**PIM2 Serine/threonine-protein kinase pim-2, Homo sapiens [Q9P1W9]**

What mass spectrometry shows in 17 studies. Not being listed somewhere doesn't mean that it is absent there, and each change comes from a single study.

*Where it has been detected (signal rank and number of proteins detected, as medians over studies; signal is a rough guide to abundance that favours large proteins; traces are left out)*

- germinal vesicle oocytes [#3300 of 6000 (1 study)]
- embryonic stem cells [#4200 of 8900 (1 study)]
- K562 cells [#4000 of 7600 (2 studies, 3800 to 4200)]
- SH-SY5Y cells [#5000 of 8400 (1 study)]
- OPM-2 cells [#5000 of 8100 (1 study)]
- embryoid bodies [#5500 of 9500 (1 study)]
- induced pluripotent stem cells [#5300 of 8800 (4 studies, 4000 to 5900)]
- LP-1 cells [#5400 of 8100 (1 study)]
- MM.1S cells [#5500 of 8300 (1 study)]
- foreskin fibroblasts [#6100 of 8800 (1 study)]

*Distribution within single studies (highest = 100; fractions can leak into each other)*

- embryonic stem cells 100, embryoid bodies 45, foreskin fibroblasts 42
- TANOUE cells 100, MN-60 cells 54, COG-LL-356h cells 48, Kasumi-2 cells 47, down to MOLT-16 cells 9

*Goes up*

- primary B cells isolated from human peripheral blood and cultured | EBV infection (28 days) vs uninfected | 2-fold (n=3)
- cultured human cells | covalent PIN1 inhibitor CL41 vs DMSO | 2.3-fold (n=2)
- cultured human cells | covalent PIN1 inhibitor CL71 vs DMSO | 2.1-fold (n=2)
- human induced pluripotent stem cells 201B7 vs human dermal fibroblasts HDF1388 in culture | iPSC 201B7 vs parental dermal fibroblasts | quantified only in iPSC (n=3)
- IL-2 expanded human MAIT cells isolated from blood and cultured | stimulation (anti-CD3/CD28, IL-12, IL-18, 18 h) vs IL-2 only | 8-fold (n=4)
- human OPM2 multiple myeloma cells | 100 nM carfilzomib (4 h) vs DMSO | 1.9-fold (n=3)
- human OPM2 multiple myeloma cells | 3 nM carfilzomib (16 h) vs DMSO | 2-fold (n=3)

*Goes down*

- embryoid bodies differentiated from human hi12 iPSCs vs human hi12 induced pluripotent stem cells | embryoid bodies vs iPSCs | 6.1-fold (n=3)
- embryoid bodies differentiated from human H9 embryonic stem cells vs human H9 embryonic stem cells | embryoid body differentiation vs undifferentiated stem cells | 1.9-fold (n=3)
- embryoid bodies differentiated from human HS980 embryonic stem cells vs human HS980 embryonic stem cells | embryoid body differentiation vs undifferentiated stem cells | 2.2-fold (n=3)
- human HEK cells with inducible His-tagged SPG7 | doxycycline-induced SPG7 E409Q vs uninduced (DMSO) | 1.9-fold (n=5)
- human induced pluripotent stem cells differentiated into keratinocytes in culture | day 17 of differentiation vs day 0 | quantified only in Day 0 (n=5)
- human KOLF2.1J iPSCs differentiated into neurons in culture | day 3 of neuronal differentiation vs undifferentiated iPSCs | quantified only in day 0 (n=5)
- human KOLF2.1J iPSCs differentiated into neurons in culture | day 7 of neuronal differentiation vs undifferentiated iPSCs | quantified only in day 0 (n=5)
- human KOLF2.1J iPSCs differentiated into neurons in culture | day 10 of neuronal differentiation vs undifferentiated iPSCs | quantified only in day 0 (n=5)
- human KOLF2.1J iPSCs differentiated into neurons in culture | day 14 of neuronal differentiation vs undifferentiated iPSCs | quantified only in day 0 (n=5); this study has 2 more such comparisons

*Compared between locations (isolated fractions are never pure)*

- Homo sapiens | foreskin fibroblasts vs HS980 embryonic stem cells | 2.4-fold lower (n=3)